ZMO1696, Zinc-type alcohol dehydrogenase-like protein, Zymomonas mobilis

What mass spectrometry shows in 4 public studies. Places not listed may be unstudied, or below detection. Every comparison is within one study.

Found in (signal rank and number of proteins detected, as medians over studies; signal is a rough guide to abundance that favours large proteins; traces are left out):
- cultured cells  #1000 of 1600 (1 study)

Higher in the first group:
- cellobiose-adapted growth vs glucose growth — cell pellets of Zymomonas mobilis ZM4 expressing Caulobacter crescentus glycosyl hydrolase GH3 — 11x (n=3)
- cellobiose-adapted growth vs glucose growth — extracellular fraction (culture supernatant) of Zymomonas mobilis ZM4 expressing Caulobacter crescentus glycosyl hydrolase GH3 — 4.5x (n=3)
- aerobic vs anaerobic growth, rich medium, growth phase — Zymomonas mobilis ZM4 cells grown in rich medium with glucose — 1.9x (n=3)
- aerobic vs anaerobic growth, rich medium, stationary phase — Zymomonas mobilis ZM4 cells grown in rich medium with glucose — 6.9x (n=3)
- 25% hydrolysate vs minimal medium — Zymomonas mobilis ZM4 cultures grown anaerobically — 3.5x (n=3)
- 50% hydrolysate vs minimal medium — Zymomonas mobilis ZM4 cultures grown anaerobically — 3.5x (n=3)
- 100% hydrolysate vs minimal medium — Zymomonas mobilis ZM4 cultures grown anaerobically — 4.9x (n=3)
- 0.1 M isobutanol vs untreated minimal medium — Zymomonas mobilis ZM4 cultures grown anaerobically — 1.5x (n=4)
- 0.15 M isobutanol vs untreated minimal medium — Zymomonas mobilis ZM4 cultures grown anaerobically — 1.9x (n=4)